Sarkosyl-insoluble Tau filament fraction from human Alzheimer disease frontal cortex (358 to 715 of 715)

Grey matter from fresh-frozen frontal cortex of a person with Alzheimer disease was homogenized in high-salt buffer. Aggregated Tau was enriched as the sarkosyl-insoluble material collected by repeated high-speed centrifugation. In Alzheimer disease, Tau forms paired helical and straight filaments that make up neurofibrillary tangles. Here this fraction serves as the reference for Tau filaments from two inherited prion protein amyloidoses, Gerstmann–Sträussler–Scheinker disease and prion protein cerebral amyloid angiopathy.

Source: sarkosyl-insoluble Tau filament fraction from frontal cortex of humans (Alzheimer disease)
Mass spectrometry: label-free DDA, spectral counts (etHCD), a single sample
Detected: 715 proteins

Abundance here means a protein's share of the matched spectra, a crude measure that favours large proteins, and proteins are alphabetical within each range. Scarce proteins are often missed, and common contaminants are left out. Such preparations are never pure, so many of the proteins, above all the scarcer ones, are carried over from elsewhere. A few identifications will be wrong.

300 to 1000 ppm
gene	name	known location
ACLY	ATP-citrate synthase	cytoplasm and cytosol
ACO2	Aconitate hydratase, mitochondrial	mitochondrion
ACSS3	Acyl-CoA synthetase short-chain family member 3, mitochondrial	mitochondrion
ACTN1	Alpha-actinin-1	cytoplasm and cytoskeleton
ACTR1A	Alpha-centractin	cytoplasm and cytoskeleton
ADD3	Gamma-adducin	cytoplasm and cytoskeleton
AHCY	Adenosylhomocysteinase	cytoplasm and melanosome
AIMP1	Aminoacyl tRNA synthase complex-interacting multifunctional protein 1	nucleus and cytoplasm
AK2	Adenylate kinase 2, mitochondrial	mitochondrion
AK4	Adenylate kinase 4, mitochondrial	mitochondrion
ANP32A	Acidic leucine-rich nuclear phosphoprotein 32 family member A	nucleus and cytoplasm
ANP32E	Acidic leucine-rich nuclear phosphoprotein 32 family member E	cytoplasm and nucleus
AP2A2	AP-2 complex subunit alpha-2	cell membrane and membrane
AP2B1	AP-2 complex subunit beta	cell membrane and membrane
APEH	Acylamino-acid-releasing enzyme	cytoplasm
APEX1	DNA repair nuclease/redox regulator APEX1	nucleus and nucleolus
APOD	Apolipoprotein D	secreted
APP	Amyloid-beta precursor protein	cell membrane and membrane
APRT	Adenine phosphoribosyltransferase	cytoplasm
ARHGAP1	Rho GTPase-activating protein 1	cytoplasm
ARHGDIA	Rho GDP-dissociation inhibitor 1	cytoplasm
ARL8B	ADP-ribosylation factor-like protein 8B	late endosome membrane and lysosome
ARPC3	Actin-related protein 2/3 complex subunit 3	cytoplasm and cytoskeleton
ARPC4	Actin-related protein 2/3 complex subunit 4	cytoplasm and cytoskeleton
ASAH1	Acid ceramidase	lysosome and secreted
ATIC	Bifunctional purine biosynthesis protein ATIC	cytoplasm and cytosol
ATOX1	Copper transport protein ATOX1	
ATP5F1D	ATP synthase F(1) complex subunit delta, mitochondrial	mitochondrion
ATP5PO	ATP synthase peripheral stalk subunit OSCP, mitochondrial	mitochondrion
ATP6V1A	V-type proton ATPase catalytic subunit A	cytoplasm and cytosol
ATP6V1B2	V-type proton ATPase subunit B, brain isoform	apical cell membrane and melanosome
ATXN2	Ataxin-2	cytoplasm
B2M	Beta-2-microglobulin	secreted and cell surface
BAIAP2	BAR/IMD domain-containing adapter protein 2	cytoplasm and membrane
BGN	Biglycan	secreted and extracellular space
BLMH	Bleomycin hydrolase	cytoplasm and cytoplasmic granule
CA2	Carbonic anhydrase 2	cytoplasm and cell membrane
CALB2	Calretinin	synapse and cell projection
CALR	Calreticulin	endoplasmic reticulum and cytoplasm
CAMKV	CaM kinase-like vesicle-associated protein	cell membrane and cytoplasmic vesicle membrane
CAMSAP3	Calmodulin-regulated spectrin-associated protein 3	cytoplasm and cytoskeleton
CAP2	Adenylyl cyclase-associated protein 2	cell membrane
CAPRIN1	Caprin-1	cytoplasm and cytoplasmic ribonucleoprotein granule
CASKIN1	Caskin-1	cytoplasm
CCT3	T-complex protein 1 subunit gamma	cytoplasm
CCT4	T-complex protein 1 subunit delta	cytoplasm and melanosome
CCT5	T-complex protein 1 subunit epsilon	cytoplasm and cytoskeleton
CCT8	T-complex protein 1 subunit theta	cytoplasm and cytoskeleton
CD109	CD109 antigen	cell membrane
CD59	CD59 glycoprotein	cell membrane and secreted
CDC37	Hsp90 co-chaperone Cdc37	cytoplasm
CDC42	Cell division control protein 42 homolog	cell membrane and cytoplasm
CDV3	Protein CDV3 homolog	cytoplasm
CEND1	Cell cycle exit and neuronal differentiation protein 1	membrane
CIRBP	Cold-inducible RNA-binding protein	nucleus and nucleoplasm
CLIC4	Chloride intracellular channel protein 4	cytoplasm and cytoskeleton
CLTA	Clathrin light chain A	cytoplasmic vesicle membrane and membrane
CLU	Clusterin	secreted and cytoplasm
CNPY2	Protein canopy homolog 2	endoplasmic reticulum
COL1A1	Collagen alpha-1(I) chain	secreted and extracellular space
COPE	Coatomer subunit epsilon	cytoplasm and Golgi
COX6B1	Cytochrome c oxidase subunit 6B1	mitochondrion
CP	Ceruloplasmin	secreted
CPLX1	Complexin-1	cytoplasm and cytosol
CPNE1	Copine-1	nucleus and cytoplasm
CRIP2	Cysteine-rich protein 2	
CRKL	Crk-like protein	
CRYAB	Alpha-crystallin B chain	cytoplasm and nucleus
CS	Citrate synthase, mitochondrial	mitochondrion
CSTB	Cystatin-B	cytoplasm and nucleus
CTNNA2	Catenin alpha-2	cell membrane and cytoplasm
CTSD	Cathepsin D	lysosome and melanosome
CTTN	Src substrate cortactin	cytoplasm and cytoskeleton
CYB5R3	NADH-cytochrome b5 reductase 3	endoplasmic reticulum and mitochondrion
CYFIP1	Cytoplasmic FMR1-interacting protein 1	cytoplasm and perinuclear region
CYRIB	CYFIP-related Rac1 interactor B	membrane and mitochondrion
DBN1	Drebrin	cytoplasm and cell projection
DDOST	Dolichyl-diphosphooligosaccharide--protein glycosyltransferase 48 kDa subunit	endoplasmic reticulum
DDX3X	ATP-dependent RNA helicase DDX3X	cell membrane and nucleus
DHX15	ATP-dependent RNA helicase DHX15	nucleus and nucleolus
DLAT	Dihydrolipoyllysine-residue acetyltransferase component of pyruvate dehydrogenase complex, mitochondrial	mitochondrion
DLD	Dihydrolipoyl dehydrogenase, mitochondrial	mitochondrion and nucleus
DNAJA1	DnaJ homolog subfamily A member 1	membrane and cytoplasm
DNAJC8	DnaJ homolog subfamily C member 8	nucleus
DNM2	Dynamin-2	cytoplasm and cytoskeleton
DPY30	Protein dpy-30 homolog	nucleus and Golgi
DPYSL3	Dihydropyrimidinase-related protein 3	cytoplasm and cell projection
DTNA	Dystrobrevin alpha	cytoplasm and synapse
DYNC1LI2	Cytoplasmic dynein 1 light intermediate chain 2	cytoplasm and cytoskeleton
DYNLRB1	Dynein light chain roadblock-type 1	cytoplasm and cytoskeleton
ECH1	Delta(3,5)-Delta(2,4)-dienoyl-CoA isomerase, mitochondrial	mitochondrion and peroxisome
ECHS1	Enoyl-CoA hydratase, mitochondrial	mitochondrion
EDF1	Endothelial differentiation-related factor 1	cytoplasm and nucleus
EEF1A2	Elongation factor 1-alpha 2	endoplasmic reticulum
EEF1D	Elongation factor 1-delta	nucleus
EHD3	EH domain-containing protein 3	recycling endosome membrane and cell membrane
EIF1	Eukaryotic translation initiation factor 1	cytoplasm
EIF3E	Eukaryotic translation initiation factor 3 subunit E	cytoplasm and nucleus
EIF4A3	Eukaryotic initiation factor 4A-III	nucleus and cytoplasm
EIF4G1	Eukaryotic translation initiation factor 4 gamma 1	cytoplasm and nucleus
EIF4H	Eukaryotic translation initiation factor 4H	cytoplasm and perinuclear region
EPS15L1	Epidermal growth factor receptor substrate 15-like 1	cell membrane and nucleus
ESD	S-formylglutathione hydrolase	cytoplasm and cytoplasmic vesicle
ETFA	Electron transfer flavoprotein subunit alpha, mitochondrial	mitochondrion
FABP7	Fatty acid-binding protein, brain	cytoplasm
FAHD2A	Oxaloacetate tautomerase FAHD2A, mitochondrial	mitochondrion
FAM107B	Protein FAM107B	
FAM98B	Protein FAM98B	nucleus and cytoplasm
FARSA	Phenylalanine--tRNA ligase alpha subunit	cytoplasm
FGA	Fibrinogen alpha chain	secreted
FUBP1	Far upstream element-binding protein 1	nucleus
FUS	RNA-binding protein FUS	nucleus
G3BP1	Ras GTPase-activating protein-binding protein 1	cytoplasm and cytosol
GART	Trifunctional purine biosynthetic protein adenosine-3	
GATD3	Glutamine amidotransferase-like class 1 domain-containing protein 3, mitochondrial	mitochondrion
GCN1	Stalled ribosome sensor GCN1	cytoplasm
GCSH	Glycine cleavage system H protein, mitochondrial	mitochondrion
GDI2	Rab GDP dissociation inhibitor beta	cytoplasm and membrane
GET3	ATPase GET3	cytoplasm and endoplasmic reticulum
GJA1	Gap junction alpha-1 protein	cell membrane and cell junction
GMFB	Glia maturation factor beta	
GNB1	Guanine nucleotide-binding protein G(I)/G(S)/G(T) subunit beta-1	
GNB2	Guanine nucleotide-binding protein G(I)/G(S)/G(T) subunit beta-2	cytoplasm and perinuclear region
GNG12	Guanine nucleotide-binding protein G(I)/G(S)/G(O) subunit gamma-12	cell membrane
GNG2	Guanine nucleotide-binding protein G(I)/G(S)/G(O) subunit gamma-2	cell membrane
GNG7	Guanine nucleotide-binding protein G(I)/G(S)/G(O) subunit gamma-7	cell membrane
GPD2	Glycerol-3-phosphate dehydrogenase, mitochondrial	mitochondrion
GRHPR	Glyoxylate reductase/hydroxypyruvate reductase	
H1-4	Histone H1.4	nucleus and chromosome
H3-3A	Histone H3.3	nucleus and chromosome
HAPLN2	Hyaluronan and proteoglycan link protein 2	secreted and extracellular space
HBD	Hemoglobin subunit delta	
HDGF	Hepatoma-derived growth factor	nucleus and cytoplasm
HDLBP	Vigilin	cytoplasm and nucleus
HEPACAM	Hepatic and glial cell adhesion molecule	cytoplasm and cell membrane
HINT2	Adenosine 5'-monophosphoramidase HINT2	mitochondrion
HK1	Hexokinase-1	mitochondrion and cytoplasm
HLA-B	HLA class I histocompatibility antigen, B alpha chain	cell membrane and endoplasmic reticulum
HMGB1	High mobility group protein B1	nucleus and chromosome
HNRNPAB	Heterogeneous nuclear ribonucleoprotein A/B	nucleus and cytoplasm
HNRNPD	Heterogeneous nuclear ribonucleoprotein D0	nucleus and cytoplasm
HNRNPF	Heterogeneous nuclear ribonucleoprotein F	nucleus and nucleoplasm
HNRNPH3	Heterogeneous nuclear ribonucleoprotein H3	nucleus
HNRNPL	Heterogeneous nuclear ribonucleoprotein L	nucleus and nucleoplasm
HNRNPUL1	Heterogeneous nuclear ribonucleoprotein U-like protein 1	nucleus
HRAS	GTPase HRas	cell membrane and Golgi
HSPA2	Heat shock-related 70 kDa protein 2	cytoplasm and cytoskeleton
HSPA4	Heat shock 70 kDa protein 4	cytoplasm
IFIT1	Antiviral innate immune response effector IFIT1	cytoplasm
IMMT	MICOS complex subunit MIC60	mitochondrion
IPO5	Importin-5	cytoplasm and nucleus
IPO7	Importin-7	cytoplasm and nucleus
IPO9	Importin-9	cytoplasm and nucleus
IQGAP1	Ras GTPase-activating-like protein IQGAP1	cell membrane and nucleus
ITGB1	Integrin beta-1	cell membrane and cell projection
ITIH2	Inter-alpha-trypsin inhibitor heavy chain H2	secreted
JPT1	Jupiter microtubule associated homolog 1	nucleus and cytoplasm
KIAA1191	Putative monooxygenase p33MONOX	cytoplasm
KIF5B	Kinesin-1 heavy chain	cytoplasm and cytoskeleton
LGALS3BP	Galectin-3-binding protein	secreted and extracellular space
LMNB2	Lamin-B2	nucleus
LRPPRC	Leucine-rich PPR motif-containing protein, mitochondrial	mitochondrion and nucleus
LRRC47	Leucine-rich repeat-containing protein 47	
LRRC59	Leucine-rich repeat-containing protein 59	microsome membrane and endoplasmic reticulum
LUM	Lumican	secreted and extracellular space
LYNX1	Ly-6/neurotoxin-like protein 1	cell membrane and cell projection
MAP7D1	MAP7 domain-containing protein 1	cytoplasm and cytoskeleton
MAPK3	Mitogen-activated protein kinase 3	cytoplasm and nucleus
MAPRE1	Microtubule-associated protein RP/EB family member 1	cytoplasm and cytoskeleton
MAPRE2	Microtubule-associated protein RP/EB family member 2	cytoplasm and cytoskeleton
MAPRE3	Microtubule-associated protein RP/EB family member 3	cytoplasm and cytoskeleton
MARCKSL1	MARCKS-related protein	cytoplasm and cytoskeleton
MAT2A	S-adenosylmethionine synthase isoform type-2	
MDH1	Malate dehydrogenase, cytoplasmic	cytoplasm and cytosol
MT3	Metallothionein-3	
MTAP	S-methyl-5'-thioadenosine phosphorylase	cytoplasm and nucleus
MYL1	Myosin light chain 1/3, skeletal muscle isoform	
MYL11	Myosin regulatory light chain 11	
MYO5A	Unconventional myosin-Va	
NACA	Nascent polypeptide-associated complex subunit alpha	cytoplasm and nucleus
NAMPT	Nicotinamide phosphoribosyltransferase	nucleus and cytoplasm
NAP1L1	Nucleosome assembly protein 1-like 1	nucleus and melanosome
NAPB	Beta-soluble NSF attachment protein	membrane
NAPG	Gamma-soluble NSF attachment protein	membrane and Golgi
NASP	Nuclear autoantigenic sperm protein	cytoplasm and nucleus
NCALD	Neurocalcin-delta	
NDUFA5	NADH dehydrogenase [ubiquinone] 1 alpha subcomplex subunit 5	mitochondrion
NDUFV2	NADH dehydrogenase [ubiquinone] flavoprotein 2, mitochondrial	mitochondrion
NIPSNAP3A	Protein NipSnap homolog 3A	cytoplasm and cytosol
NME2P1	Putative nucleoside diphosphate kinase	
NPEPPS	Puromycin-sensitive aminopeptidase	cytoplasm and cytosol
NPTN	Neuroplastin	cell membrane and postsynaptic density
NQO2	Ribosyldihydronicotinamide dehydrogenase [quinone]	cytoplasm
NT5E	5'-nucleotidase	cell membrane
NTM	Neurotrimin	cell membrane
NUCB1	Nucleobindin-1	Golgi and cytoplasm
NUDT5	ADP-sugar pyrophosphatase	nucleus
OGDH	2-oxoglutarate dehydrogenase complex component E1	mitochondrion and nucleus
OMG	Oligodendrocyte-myelin glycoprotein	cell membrane
OPALIN	Opalin	cell membrane
ORM1	Alpha-1-acid glycoprotein 1	secreted
OTUB1	Ubiquitin thioesterase OTUB1	cytoplasm
P0DOX5	Immunoglobulin gamma-1 heavy chain	secreted and cell membrane
PA2G4	Proliferation-associated protein 2G4	cytoplasm and nucleus
PAFAH1B2	Platelet-activating factor acetylhydrolase IB subunit alpha2	cytoplasm
PAICS	Bifunctional phosphoribosylaminoimidazole carboxylase/phosphoribosylaminoimidazole succinocarboxamide synthetase	
PAK1	Serine/threonine-protein kinase PAK 1	cytoplasm and cell junction
PARP1	Poly [ADP-ribose] polymerase 1	chromosome and nucleus
PCBP2	Poly(rC)-binding protein 2	nucleus and cytoplasm
PCLO	Protein piccolo	presynaptic active zone
PCP4	Calmodulin regulator protein PCP4	
PDIA4	Protein disulfide-isomerase A4	endoplasmic reticulum and melanosome
PDXK	Pyridoxal kinase	cytoplasm and cytosol
PFDN1	Prefoldin subunit 1	
PFDN2	Prefoldin subunit 2	nucleus and cytoplasm
PFDN5	Prefoldin subunit 5	nucleus and cytoplasm
PFKP	ATP-dependent 6-phosphofructokinase, platelet type	cytoplasm
PGLS	6-phosphogluconolactonase	cytoplasm
PHB1	Prohibitin 1	mitochondrion and nucleus
PHF24	PHD finger protein 24	
PICALM	Phosphatidylinositol-binding clathrin assembly protein	cell membrane and membrane
PIN1	Peptidyl-prolyl cis-trans isomerase NIMA-interacting 1	nucleus and cytoplasm
PKIA	cAMP-dependent protein kinase inhibitor alpha	
PLS3	Plastin-3	cytoplasm
PNPO	Pyridoxine-5'-phosphate oxidase	
PON2	Serum paraoxonase/arylesterase 2	membrane
PPA1	Inorganic pyrophosphatase	cytoplasm
PPP1R1A	Protein phosphatase 1 regulatory subunit 1A	
PPP1R2B	Protein phosphatase inhibitor 2 family member B	
PPP3CA	Protein phosphatase 3 catalytic subunit alpha	cytoplasm and cell membrane
PRDX2	Peroxiredoxin-2	cytoplasm
PRDX3	Thioredoxin-dependent peroxide reductase, mitochondrial	mitochondrion and cytoplasm
PRKCB	Protein kinase C beta type	cytoplasm and nucleus
PRKCSH	Glucosidase 2 subunit beta	endoplasmic reticulum
PRKDC	DNA-dependent protein kinase catalytic subunit	nucleus and nucleolus
PRNP	Major prion protein	cell membrane and Golgi
PRPF8	Pre-mRNA-processing-splicing factor 8	nucleus
PSAP	Prosaposin	lysosome and secreted
PSD3	PH and SEC7 domain-containing protein 3	cell membrane and cell projection
PSIP1	PC4 and SFRS1-interacting protein	nucleus
PSMA4	Proteasome subunit alpha type-4	cytoplasm and nucleus
PSMB2	Proteasome subunit beta type-2	cytoplasm and nucleus
PSMB4	Proteasome subunit beta type-4	cytoplasm and nucleus
PSMB6	Proteasome subunit beta type-6	cytoplasm and nucleus
PSMC1	26S proteasome regulatory subunit 4	cytoplasm and nucleus
PSMC2	26S proteasome regulatory subunit 7	cytoplasm
PSMC4	26S proteasome regulatory subunit 6B	cytoplasm and nucleus
PSMC5	26S proteasome regulatory subunit 8	cytoplasm and nucleus
PSMC6	26S proteasome regulatory subunit 10B	cytoplasm and nucleus
PSMD11	26S proteasome non-ATPase regulatory subunit 11	nucleus and cytoplasm
PSMD6	26S proteasome non-ATPase regulatory subunit 6	
PSMD7	26S proteasome non-ATPase regulatory subunit 7	
PSME2	Proteasome activator complex subunit 2	
PTMA	Prothymosin alpha	nucleus
PTMS	Parathymosin	
PTPA	Serine/threonine-protein phosphatase 2A activator	cytoplasm and nucleus
PTX3	Pentraxin-related protein PTX3	secreted
RAB11B	Ras-related protein Rab-11B	recycling endosome membrane and cytoplasmic vesicle
RAB1A/RAB1B	Ras-related protein Rab-1A	Golgi and endoplasmic reticulum
RAB3GAP1	Rab3 GTPase-activating protein catalytic subunit	cytoplasm and endoplasmic reticulum
RAB5B	Ras-related protein Rab-5B	cell membrane and early endosome membrane
RAB7A	Ras-related protein Rab-7a	cytoplasmic vesicle and phagosome membrane
RABEP1	Rab GTPase-binding effector protein 1	cytoplasm and early endosome
RACK1	Small ribosomal subunit protein RACK1	cell membrane and cytoplasm
RBMX	RNA-binding motif protein, X chromosome	nucleus
RDX	Radixin	cell membrane and cytoplasm
REPS1	RalBP1-associated Eps domain-containing protein 1	membrane and clathrin-coated pit
RHOA	Transforming protein RhoA	cell membrane and cytoplasm
RLBP1	Retinaldehyde-binding protein 1	cytoplasm
RNF213	E3 ubiquitin-protein ligase RNF213	cytoplasm and cytosol
RPE	Ribulose-phosphate 3-epimerase	
RPL22	Large ribosomal subunit protein eL22	cytoplasm
RPL4	Large ribosomal subunit protein uL4	cytoplasm
RPL7	Large ribosomal subunit protein uL30	cytoplasm
RPLP0	Large ribosomal subunit protein uL10	nucleus and cytoplasm
RPN2	Dolichyl-diphosphooligosaccharide--protein glycosyltransferase subunit 2	endoplasmic reticulum
RPS10	Small ribosomal subunit protein eS10	cytoplasm and nucleus
RPS14	Small ribosomal subunit protein uS11	cytoplasm and nucleus
RPS17	Small ribosomal subunit protein eS17	cytoplasm and nucleus
RPS28	Small ribosomal subunit protein eS28	cytoplasm and cytosol
RPS7	Small ribosomal subunit protein eS7	cytoplasm and cytoskeleton
RRBP1	Ribosome-binding protein 1	endoplasmic reticulum
RTCB	RNA-splicing ligase RtcB homolog	nucleus and cytoplasm
RTN3	Reticulon-3	endoplasmic reticulum and Golgi
RUFY3	Protein RUFY3	cytoplasm and endomembrane system
S100A11	Protein S100-A11	cytoplasm and nucleus
S100A13	Protein S100-A13	cytoplasm and secreted
SAMHD1	Deoxynucleoside triphosphate triphosphohydrolase SAMHD1	nucleus and chromosome
SAR1A	Small COPII coat GTPase SAR1A	endoplasmic reticulum and Golgi
SARS1	Serine--tRNA ligase, cytoplasmic	cytoplasm and nucleus
SEPTIN9	Septin-9	cytoplasm and cytoskeleton
SERPINA1	Alpha-1-antitrypsin	secreted and endoplasmic reticulum
SERPINB1	Leukocyte elastase inhibitor	secreted and cytoplasm
SF1	Splicing factor 1	nucleus
SF3B1	Splicing factor 3B subunit 1	nucleus
SF3B2	Splicing factor 3B subunit 2	nucleus
SGTA	Small glutamine-rich tetratricopeptide repeat-containing protein alpha	cytoplasm and nucleus
SGTB	Small glutamine-rich tetratricopeptide repeat-containing protein beta	
SH3GL1	Endophilin-A2	cytoplasm and early endosome membrane
SH3GL3	Endophilin-A3	cytoplasm and early endosome membrane
SH3GLB2	Endophilin-B2	cytoplasm
SHMT2	Serine hydroxymethyltransferase, mitochondrial	mitochondrion and cytoplasm
SIRPA	Tyrosine-protein phosphatase non-receptor type substrate 1	membrane
SLC1A2	Excitatory amino acid transporter 2	cell membrane
SMARCC2	SWI/SNF complex subunit SMARCC2	nucleus
SNCA	Alpha-synuclein	cytoplasm and membrane
SNRNP200	U5 small nuclear ribonucleoprotein 200 kDa helicase	nucleus
SNRPD2	Small nuclear ribonucleoprotein Sm D2	cytoplasm and cytosol
SNRPD3	Small nuclear ribonucleoprotein Sm D3	cytoplasm and cytosol
SNRPE	Small nuclear ribonucleoprotein E	cytoplasm and cytosol
SNRPF	Small nuclear ribonucleoprotein F	cytoplasm and cytosol
SNRPGP15	Putative small nuclear ribonucleoprotein G-like protein 15	nucleus
SOD2	Superoxide dismutase [Mn], mitochondrial	mitochondrion
SPARC	SPARC	secreted and extracellular space
SRP9	Signal recognition particle 9 kDa protein	cytoplasm
SRSF1	Serine/arginine-rich splicing factor 1	cytoplasm and nucleus
SRSF3	Serine/arginine-rich splicing factor 3	nucleus and cytoplasm
SSB	Lupus La protein	nucleus
SSBP1	Single-stranded DNA-binding protein, mitochondrial	mitochondrion
STX7	Syntaxin-7	early endosome membrane
SUGT1	Protein SGT1 homolog	cytoplasm and nucleus
SURF4	Surfeit locus protein 4	endoplasmic reticulum and Golgi
SYN3	Synapsin-3	cytoplasmic vesicle and secretory vesicle
SYNCRIP	Heterogeneous nuclear ribonucleoprotein Q	cytoplasm and microsome
SYNJ1	Synaptojanin-1	cytoplasm and perinuclear region
SYNM	Synemin	cytoplasm and cytoskeleton
TAGLN2	Transgelin-2	
TBCB	Tubulin-folding cofactor B	cytoplasm and cytoskeleton
TCEAL5	Transcription elongation factor A protein-like 5	nucleus
TCEAL6	Transcription elongation factor A protein-like 6	nucleus
TCP1	T-complex protein 1 subunit alpha	cytoplasm and cytosol
TF	Serotransferrin	secreted
TLN2	Talin-2	cytoplasm and cell junction
TMA7	Translation machinery-associated protein 7	
TMT1B	Thiol S-methyltransferase TMT1B	endoplasmic reticulum and lipid droplet
TOM1	Target of Myb1 membrane trafficking protein	cytoplasm and endosome membrane
TOM1L2	TOM1-like protein 2	
TPD52L2	Tumor protein D54	
TPR	Nucleoprotein TPR	nucleus and nuclear pore complex
TPT1	Translationally-controlled tumor protein	cytoplasm
TSC22D1	TSC22 domain family protein 1	cytoplasm and nucleus
U2AF2	Splicing factor U2AF 65 kDa subunit	nucleus
UBE2L3	Ubiquitin-conjugating enzyme E2 L3	nucleus and cytoplasm
UBE2V1	Ubiquitin-conjugating enzyme E2 variant 1	nucleus
UFM1	Ubiquitin-fold modifier 1	nucleus and cytoplasm
UGDH	UDP-glucose 6-dehydrogenase	
UGP2	UTP--glucose-1-phosphate uridylyltransferase	cytoplasm
UQCRH	Cytochrome b-c1 complex subunit 6, mitochondrial	mitochondrion
VAPA	Vesicle-associated membrane protein-associated protein A	endoplasmic reticulum and cell membrane
VCL	Vinculin	cell membrane and cell junction
VDAC1	Non-selective voltage-gated ion channel VDAC1	mitochondrion and cell membrane
VDAC2	Non-selective voltage-gated ion channel VDAC2	mitochondrion and membrane
VGF	Neurosecretory protein VGF	secreted and cytoplasmic vesicle
VPS35	Vacuolar protein sorting-associated protein 35	cytoplasm and membrane
WARS1	Tryptophan--tRNA ligase, cytoplasmic	cytoplasm
WASF1	Actin-binding protein WASF1	cytoplasm and cytoskeleton
WDR1	WD repeat-containing protein 1	cytoplasm and cytoskeleton
XPO1	Exportin-1	cytoplasm and nucleus